# PI4K2A (Phosphatidylinositol 4-kinase type 2), Sus scrofa

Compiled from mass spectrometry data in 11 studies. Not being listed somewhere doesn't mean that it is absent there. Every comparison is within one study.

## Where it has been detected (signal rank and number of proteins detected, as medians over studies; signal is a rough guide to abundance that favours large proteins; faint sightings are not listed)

* anterior pituitary cells  rank 860 of 6400 (1 study)
* oocytes  rank 450 of 1700 (1 study)
* pituitary gland  rank 1900 of 6400 (1 study)
* pancreatic ductal organoids  rank 3000 of 8300 (1 study)
* caudate nucleus  rank 2500 of 5100 (1 study)
* lung  rank 2900 of 6100 (1 study)
* pancreas  rank 3000 of 6500 (2 studies, 2500 to 3500)
* lung  rank 2900 of 4600 (1 study)
* endometrium  rank 3200 of 5100 (1 study)
* left atrium  rank 3500 of 5200 (1 study)
* right atrium  rank 3600 of 5200 (1 study)